Pyruvate dehydrogenase E1 component subunit beta (PDHB), Gallus gallus

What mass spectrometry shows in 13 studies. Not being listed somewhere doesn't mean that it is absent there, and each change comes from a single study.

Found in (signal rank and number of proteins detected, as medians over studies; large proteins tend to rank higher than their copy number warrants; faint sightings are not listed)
liver [#170 of 3300 (2 studies, 150 to 180)]
midbrain [#490 of 5800 (1 study)]
skeletal muscle [#230 of 1000 (1 study)]
brain [#590 of 6300 (1 study)]
chondrogenic micromass culture [#610 of 5900 (1 study)]
breast muscle [#260 of 840 (2 studies, 180 to 330)]
DT40 cells [#650 of 5100 (2 studies, 570 to 730)]
bursa of Fabricius (Gallus gallus with Reticuloendotheliosis virus) [#1200 of 5600 (1 study)]
embryonic fibroblasts [#830 of 2300 (1 study)]

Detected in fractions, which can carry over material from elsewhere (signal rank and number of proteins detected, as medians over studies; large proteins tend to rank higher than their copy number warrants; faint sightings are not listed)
pectoralis major muscle, sarcoplasmic reticulum [#210 of 1700 (1 study)]

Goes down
chondrogenic micromass cultures from chicken embryonic limb bud chondroprogenitor cells | day 6 vs day 1 of chondrogenic culture | 1.9x (n=3)

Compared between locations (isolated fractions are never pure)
Gallus gallus embryo cells | migrasomes (trypsin) vs cell body | 2.1x higher (n=2)